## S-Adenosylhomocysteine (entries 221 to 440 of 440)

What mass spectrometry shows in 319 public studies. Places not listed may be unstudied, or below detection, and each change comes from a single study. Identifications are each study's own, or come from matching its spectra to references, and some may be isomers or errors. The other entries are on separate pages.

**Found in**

* kidney cortex (Mus musculus)	1 study
* soft tissue sarcoma (Mus musculus)	1 study
* cecal contents (Mus musculus with Bacteroides thetaiotaomicron)	1 study
* cecal contents (Mus musculus with Clostridium sporogenes)	1 study
* feces (Mus musculus with Bacteroides thetaiotaomicron)	1 study
* blood serum (Mus musculus with Bacteroides thetaiotaomicron with Collinsella aerofaciens with Eubacterium rectale with Parabacteroides distasonis with Edwardsiella tarda)	1 study
* blood serum (Mus musculus with Bacteroides thetaiotaomicron with Collinsella aerofaciens with Eubacterium rectale with Parabacteroides distasonis with Edwardsiella tarda with Clostridium sporogenes)	1 study
* blood serum (Mus musculus with Bacteroides thetaiotaomicron)	1 study
* blood serum (Mus musculus with Clostridium sporogenes)	1 study
* blood serum (Mus musculus with Anaerostipes sp.)	1 study
* blood serum (Mus musculus with Citrobacter portucalensis)	1 study
* blood plasma (Mus musculus with Plasmodium chabaudi)	1 study
* duodenum (Mus musculus)	1 study
* colon (Mus musculus)	1 study
* skeletal muscle (tibialis anterior) (Mus musculus)	1 study
* skeletal muscle (upper arm) (Mus musculus)	1 study
* 4T1 cells (Mus musculus)	1 study
* hematopoietic stem and progenitor cells (Mus musculus)	1 study
* tumor-infiltrating neutrophils (Mus musculus)	1 study
* AML12 cells (Mus musculus)	1 study
* cecum (Mus musculus with microbial community)	1 study
* intestinal epithelial cells (Mus musculus)	1 study
* Fh1fl/fl cells (Mus musculus)	1 study
* Fh1-/- cells (Mus musculus)	1 study
* kidney epithelial cells (Mus musculus)	1 study
* mesenchymal stem cells (Mus musculus)	1 study
* spleen B cells (Mus musculus)	1 study
* hypothalamus neurons (Mus musculus)	1 study
* lung airways (Mus musculus)	1 study
* embryonic fibroblasts (Mus musculus)	1 study
* choroid plexus (Mus musculus)	1 study
* dorsal root ganglion (Mus musculus)	1 study
* cultured kidney cells (Mus musculus)	1 study
* fetal brain (Mus musculus)	1 study
* fetal heart (Mus musculus)	1 study
* fetal liver (Mus musculus)	1 study
* MEL cells (Mus musculus)	1 study
* erythroid progenitor cells (Mus musculus)	1 study
* small intestine (Mus musculus)	1 study
* embryonic liver (Mus musculus)	1 study
* embryonic cerebrospinal fluid (Mus musculus)	1 study
* colon mucosa (Mus musculus)	1 study
* extraocular muscle (Mus musculus)	1 study
* CAR-T cells (Mus musculus)	1 study
* bladder (Mus musculus)	1 study
* pancreas (Mus musculus)	1 study
* thymus (Mus musculus)	1 study
* tongue (Mus musculus)	1 study
* proximal small intestine contents (Mus musculus)	1 study
* mid small intestine contents (Mus musculus)	1 study
* urine (Mus musculus)	1 study
* extensor digitorum longus muscle (Mus musculus)	1 study
* soleus muscle (Mus musculus)	1 study
* lung tumor-derived cell lines (Mus musculus)	1 study
* small cell lung cancer cells (Mus musculus)	1 study
* T cells (Mus musculus)	1 study
* cultured cells (Navicula pelliculosa)	1 study
* cultured cells (Navicula perminuta)	1 study
* edible part (Ocimum basilicum)	1 study
* mixed tissues (Oryza sativa)	1 study
* leaf (Oryza sativa)	1 study
* gill (Palaemon serratus)	1 study
* gonad (Palaemon serratus)	1 study
* hepatopancreas (Palaemon serratus)	1 study
* nervous gland (Palaemon serratus)	1 study
* muscle (Palaemon serratus)	1 study
* edible part (Phaseolus vulgaris)	1 study
* whole plant tissues (Physcomitrium patens)	1 study
* red blood cells (Plasmodium falciparum with Homo sapiens)	1 study
* infected red blood cells (Plasmodium falciparum)	1 study
* cultured cells (Porphyromonas gingivalis)	1 study
* cultured cells (Prochlorococcus marinus)	1 study
* cultured cells (Prochlorococcus marinus with Prochlorococcus phage P-SSP7)	1 study
* cultured cells (Pseudomonas aeruginosa)	1 study
* H9c2 cells (Rattus norvegicus)	1 study
* amniotic fluid (Rattus norvegicus)	1 study
* gastrocnemius muscle (Rattus norvegicus)	1 study
* heart (Rattus norvegicus)	1 study
* white adipose tissue (Rattus norvegicus)	1 study
* cortex (Rattus norvegicus)	1 study
* kidney (Rattus norvegicus)	1 study
* adrenal gland (Rattus norvegicus)	1 study
* colon (Rattus norvegicus)	1 study
* spleen (Rattus norvegicus)	1 study
* ovary (Rattus norvegicus)	1 study
* small intestine (Rattus norvegicus)	1 study
* brown adipose tissue (Rattus norvegicus)	1 study
* vena cava (Rattus norvegicus)	1 study
* lung (Rattus norvegicus)	1 study
* adult female worms (Schistosoma mansoni)	1 study
* plant tissue (Selaginella moellendorffii)	1 study
* edible part (Solanum lycopersicum)	1 study
* edible part (Spinacia oleracea)	1 study
* mixed tissues (Taxus wallichiana)	1 study
* flag leaf (Triticum aestivum)	1 study
* cultured cells (Trypanosoma brucei brucei)	1 study
* tadpole (Xenopus tropicalis)	1 study
* whole tadpole (Xenopus tropicalis)	1 study
* several tissues (Zea mays)	1 study
* edible part (Zea mays)	1 study
* gut (microbial community with Mus musculus)	1 study
* small intestine contents (microbial community with Mus musculus)	1 study
* cecal contents (microbial community with Mus musculus)	1 study
* beach seawater (microbial community)	1 study
* open ocean surface seawater (microbial community)	1 study
* feces (microbial community with Mus musculus)	1 study
* coastal seawater (microbial community)	1 study
* open ocean seawater (microbial community)	1 study
* seawater (microbial community)	1 study
* lake water column (microbial community)	1 study
* oceanic water column (microbial community)	1 study

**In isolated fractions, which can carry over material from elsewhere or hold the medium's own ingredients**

* cardiac fibroblasts, culture medium (Homo sapiens)	1 study
* culture medium (Homo sapiens)	1 study
* erythrocyte culture medium, culture medium (Homo sapiens)	1 study
* erythrocyte culture medium, culture medium (Homo sapiens with Babesia divergens)	1 study
* heart interstitial fluid, interstitial fluid (Mus musculus)	1 study
* kidney interstitial fluid, interstitial fluid (Mus musculus)	1 study
* liver interstitial fluid, interstitial fluid (Mus musculus)	1 study
* lung interstitial fluid, interstitial fluid (Mus musculus)	1 study
* mesenchymal stem cells, cytosol (Mus musculus)	1 study
* mesenchymal stem cells, mitochondria (Mus musculus)	1 study
* cultured cells, culture medium (Veillonella parvula)	1 study
* surface seawater, particulate matter (microbial community)	1 study
* reactor water, culture medium (microbial community)	1 study

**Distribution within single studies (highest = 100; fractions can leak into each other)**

* Mus musculus: liver 100, kidney 17, lung 8, heart 3
* Mus musculus: liver interstitial fluid interstitial fluid 100, heart interstitial fluid interstitial fluid 20, lung interstitial fluid interstitial fluid 13, kidney interstitial fluid interstitial fluid 12

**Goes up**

* ranolazine vs no ranolazine in vemurafenib-resistant cells — human A375 melanoma cells — 5.1x (n=4)
* during COVID-19 vs before COVID-19 diagnosis — plasma of patients with COVID-19 — 1.5x (n=86)
* ozone vs air exposure, both on normal drinking water — serum of adult male C57BL/6J mice — 2.8x (n=8)
* type 2 diabetes mellitus vs healthy control — serum of adults — 1.7x (n=100)
* Bacteroides thetaiotaomicron mono-colonization vs germ-free — cecal contents of adult male Swiss Webster mice — 9.3x (n=4)
* 14SM colonization vs germ-free, both on fiber-free diet — cecal contents of BALB/c mice colonized with a 14-member synthetic human gut microbiota vs cecal contents of germ-free BALB/c mice — 4.1x (n=4)
* 14SM colonization vs germ-free, both on fiber-rich diet — cecal contents of BALB/c mice colonized with a 14-member synthetic human gut microbiota vs cecal contents of germ-free BALB/c mice — 4.4x (n=4)
* pSymA deletion vs wild type — intracellular metabolites of Sinorhizobium meliloti Rm2011 cells grown in M9 minimal medium with sucrose — 1.9x (n=5)
* MIPS15 (1 µM, 5 h) vs DMSO — cultured bloodstream-form Trypanosoma brucei brucei strain 427 cells — 1.6x (n=4)
* PolG D256A mutant vs wild-type PolG tumor-derived cell lines — culture medium conditioned by mouse non-small-cell lung cancer tumor-derived cell lines — 1.6x (n=4)
* amoxicillin vs vehicle — luminal contents of the distal small intestine of C57BL/6 mice — 6.5x (n=6)
* early stage ESCC tumour vs normal tissue — esophageal mucosa tissue from people with or without esophageal squamous cell carcinoma — 1.7x (n=16)
* Bacteroides acidifaciens colonization vs germ-free — feces of germ-free C57BL/6 mice — 2x (n=4)
* Bacteroides thetaiotaomicron mono-colonization vs germ-free — feces of adult male Swiss Webster mice — 7.2x (n=4)
* male vs female gonads — gonads of adult male Palaemon serratus prawns vs gonads of adult female Palaemon serratus prawns — 3.5x (n=10)
* P. falciparum-infected vs uninfected red blood cells, both untreated — magnetically purified Plasmodium falciparum 3D7 trophozoite-infected human red blood cells vs uninfected human red blood cells — 160x (n=3, technical repeats)
* olaparib-resistant (T320) vs drug-naive parental, both off drug — human Kuramochi ovarian cancer cells adapted to 320 uM olaparib vs human Kuramochi ovarian cancer cells, drug-naive parental — 1.7x (n=3)
* starvation (4 h) vs feeding (4 h), both empty vector RNAi — L1 larvae of Caenorhabditis elegans — 9.6x (n=3)
* ndufs2-/- vs wild type — whole 7-day-old zebrafish larvae — 2.3x (n=3)
* high-fat diet with 1.5% BHA vs high-fat diet alone — liver of adult male and female C57BL/6J mice — 2x (n=14)
* AICAR (500 nM) vs vehicle, both in 2000 nM folic acid — mouse erythroleukemia (MEL) cells — 3.6x (n=3)
* amoxicillin vs vehicle — luminal contents of the mid small intestine of C57BL/6 mice — 6.2x (n=6)
* antimicrobials vs untreated control — skeletal muscle of adult zebrafish — 1.7x (n=9)
* 18:00 vs 06:00 sampling time — particulate microbial community from surface seawater (15 m) of the North Pacific Subtropical Gyre — 1.6x (n=21)
* 4 °C with agitation vs 22 °C with agitation, day 14 of storage — donated human platelet concentrates in plasma — 1.6x (n=8)
* 4 °C without agitation vs 22 °C with agitation, day 14 of storage — donated human platelet concentrates in plasma — 1.6x (n=8)
* HbbTh3/+ beta-thalassemia model vs wild type — spleen of aged C57BL/6 mice — 1.6x (n=9)

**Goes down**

* vemurafenib-resistant vs parental — human A375 melanoma cells — 4.5x (n=4)
* Snell dwarf vs normal — plasma of fasted young adult female mice of the Snell line — 3x (n=8)
* db/db diabetic vs db/m control, both at night (ZT17) — EDTA blood plasma of 10-month-old male db/db mice vs EDTA blood plasma of 10-month-old male db/m mice — 6.7x (n=3)
* Plasmodium chabaudi infection vs uninfected — plasma of female NZO/HILtJ mice — 3.5x (n=10)
* mild COVID-19 vs SARS-CoV-2 negative — serum of patients tested for SARS-CoV-2 — 1.6x (n=17)
* cachectic vs non-cachectic C26 tumor, both on isocaloric feeding — serum of adult male CD2F1 mice bearing C26 colon carcinoma tumors — 2.3x (n=10)
* ad libitum vs isocaloric feeding, both non-cachectic C26 — serum of adult male CD2F1 mice bearing C26 colon carcinoma tumors — 2.1x (n=10)
* LPS priming and ATP stimulation vs untreated — bone marrow-derived macrophages from mice, cultured with L929-conditioned medium — 16x (n=4)
* Th17 conditions vs no added cytokines, wild type — in vitro differentiated CD4+ T cells from wild-type C57BL/6 mice — 1.8x (n=3)
* streptomycin treatment vs untreated — cecal contents of adult C57BL/6 mice — 4.2x (n=4)
* 36 °C vs 22 °C ambient temperature for 7 days — cecal contents of mice — 1.6x (n=10)
* ampicillin vs vehicle, both with mock gavage — cecum tissue of 8-week-old female C57BL/6J mice — 5.4x (n=5)
* MMV000073 vs DMSO — trophozoite-stage Plasmodium falciparum 3D7 parasites in cultured human red blood cells — 1.6x (n=4)
* MMV397264 vs DMSO — trophozoite-stage Plasmodium falciparum 3D7 parasites in cultured human red blood cells — 1.6x (n=4)
* histone H3 H113N mutant vs wild type — Saccharomyces cerevisiae cells grown in synthetic complete medium — 2.9x (n=5)
* GSH1 deletion vs wild type — Saccharomyces cerevisiae cells grown in synthetic complete medium — 1.8x (n=5)
* 2 h methionine removal vs 0 h (methionine-supplemented) — met6 knockout Saccharomyces cerevisiae CEN.PK cells — 2.3x (n=3)
* 15 h methionine removal vs 0 h (methionine-supplemented) — met6 knockout Saccharomyces cerevisiae CEN.PK cells — 1.9x (n=3)
* 2 h after SAM withdrawal vs 0 h — SAM1 SAM2 double-knockout Saccharomyces cerevisiae cells (CEN.PK) — 4.7x (n=3)
* 4 h after SAM withdrawal vs 0 h — SAM1 SAM2 double-knockout Saccharomyces cerevisiae cells (CEN.PK) — 2.5x (n=3)
* 6 h after SAM withdrawal vs 0 h — SAM1 SAM2 double-knockout Saccharomyces cerevisiae cells (CEN.PK) — 2.1x (n=3)
* 15 h after SAM withdrawal vs 0 h — SAM1 SAM2 double-knockout Saccharomyces cerevisiae cells (CEN.PK) — 6.5x (n=3)
* high-dose P-SSP7 infection vs no virus, 36 h — non-axenic Prochlorococcus MED4 cultures with associated heterotrophic bacteria — 5.7x (n=3)
* high-dose P-SSP7 infection vs no virus, 48 h — non-axenic Prochlorococcus MED4 cultures with associated heterotrophic bacteria — 15x (n=3)
* Clostridium sporogenes mono-colonization vs germ-free — feces of adult male Swiss Webster mice — 2.8x (n=4)
* Fh1 knockout vs Fh1fl/fl, both with non-targeting siRNA — mouse Fh1-/- kidney-derived cell clones CL1 and CL19 vs mouse Fh1fl/fl kidney-derived cells — 2.2x (n=5)
* white-fleshed vs orange-fleshed cultivars — fruit flesh of loquat cultivars — 2.6x (n=7)
* Lewis lung carcinoma tumor-bearing vs control — gastrocnemius muscle of 4-month-old male C57BL/6J mice — 2.2x (n=4)
* Flag-hSPAR overexpression vs empty vector — human HEK293T cells — 1.5x (n=3)
* DON vs untreated — HY19636 mouse pancreatic ductal adenocarcinoma cells — 1.9x (n=3)
* DRP-104 vs untreated — HY19636 mouse pancreatic ductal adenocarcinoma cells — 2.3x (n=3)
* fragile X syndrome vs isogenic control — human iPSC-derived forebrain excitatory neurons after 4 weeks of maturation — 1.5x (n=3)
* ischemia-reperfusion injury vs sham — kidney of adult male C57BL/6 mice 21 days after unilateral renal surgery — 2.2x (n=4)
* 24-month-old vs 3-month-old — kidney of male C57BL/6NCrl mice — 1.5x (n=7)
* TRACK transgenic vs wild type, both on regular chow — kidney cortex of adult male C57BL/6 mice — 2.3x (n=4)
* ischaemic cardiomyopathy with diabetes vs healthy donors — left ventricular myocardium of adult humans — 1.6x (n=14)
* chronic 1% CCl4 vs olive oil control — liver of mice — 2.1x (n=6)
* chronic 5% CCl4 vs olive oil control — liver of mice — 3.8x (n=6)
* chronic 10% CCl4 vs olive oil control — liver of mice — 5.2x (n=6)
* acute 1% CCl4 vs olive oil control — liver of mice — 2.5x (n=6)
* acute 5% CCl4 vs olive oil control — liver of mice — 1.7x (n=6)
* 4T1 breast cancer (14 days) vs sham, in wild type — liver of adult female BALB/c mice — 2x (n=5)
* 4T1 breast cancer (14 days) vs sham, in Nnmt knockout — liver of adult female BALB/c mice — 2.5x (n=5)
* SPF microbiota colonization vs germ-free — liver of 12-week-old mice — 1.6x (n=7)
* daytime feeding vs night feeding, collected at ZT23 — liver of adult male C57BL/6 mice — 1.7x (n=3)
* hyperoxia (>95% O2) vs room air, saline-treated — lungs of adult female C57BL/6 mice — 2.8x (n=3)
* house dust mite sensitization vs saline, filtered air — microdissected lung airways of adult female BALB/c mice — 2.3x (n=8)
* GF109203X vs vehicle, both at 2000 nM folic acid — mouse erythroleukemia (MEL) cells — 1.6x (n=4)
* GF109203X vs vehicle, both at 100 nM folic acid — mouse erythroleukemia (MEL) cells — 2.7x (n=4)
* adaptation to 25 uM cystine for 4 weeks vs control — human MiaPaCa-2 pancreatic cancer cells — 1.9x (n=3)
* maturity period vs expansion period — mother bulbs of field-grown Corydalis yanhusuo — 2.2x (n=3)
* BCS vs vehicle — human NALM6 leukemia cells — 1.8x (n=3)
* BCS copper chelation (6-8 days) vs vehicle — human NALM6 B-cell acute lymphoblastic leukemia cells — 2.6x (n=3)
* 02:00 vs 14:00 sampling time — particulate microbial community from surface seawater (15 m) of the North Pacific Subtropical Gyre — 2.1x (n=17)
* pasture-finished vs grain-finished — cooked pectoralis profundus muscle of Black Angus cattle — 2x (n=18)
* ASCL1-high neuroendocrine floaters vs ASCL1-low non-neuroendocrine stickers — small cell lung cancer cells derived from Rb1/Trp53 floxed (RP) mouse tumours — 1.7x (n=10)
* fasting for 4 hours vs fed ad libitum — whole Caenorhabditis elegans worms — 2.7x (n=3)

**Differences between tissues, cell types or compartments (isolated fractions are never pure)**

* galea vs brain, day 3 post-infection — Mus musculus tissue homogenate supernatant — 3.5x lower (n=5)
* kidney vs liver — Mus musculus — 3.6x lower (n=3)
* kidney vs liver — Mus musculus — 3.1x lower (n=3)
* kidney vs heart — Mus musculus — 3.6x higher (n=8)
* kidney vs heart interstitial fluid — Mus musculus interstitial fluid — 2x lower (n=8)
* liver vs kidney — Mus musculus — 6.5x higher (n=3)
* liver vs heart — Mus musculus — 25x higher (n=8)
* liver vs heart interstitial fluid — Mus musculus interstitial fluid — 3.6x higher (n=8)
* lung vs heart — Mus musculus — 2.1x higher (n=7)
* sea-ice meltwater vs seawater — particulate matter from sea-ice meltwater near Palmer Station, western Antarctic Peninsula vs particulate matter from surface seawater near Palmer Station, western Antarctic Peninsula — 6x lower (n=3)